== PLEOSDRAFT_1113268 (Actin filament-coating protein tropomyosin) in Pleurotus ostreatus [A0A067NFV5] ==

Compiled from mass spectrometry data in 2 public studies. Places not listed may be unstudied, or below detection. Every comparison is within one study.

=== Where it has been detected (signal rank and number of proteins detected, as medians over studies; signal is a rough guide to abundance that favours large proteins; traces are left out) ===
* cultured cells [#260 of 3500 (2 studies, 150 to 370)]

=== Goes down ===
* Pleurotus ostreatus mycelium grown in submerged culture; xylose only vs glucose only as carbon source: 2.6× (n=2)
* Pleurotus ostreatus mycelium grown in submerged culture; 30% glucose/70% xylose vs glucose only as carbon source: 1.7× (n=2)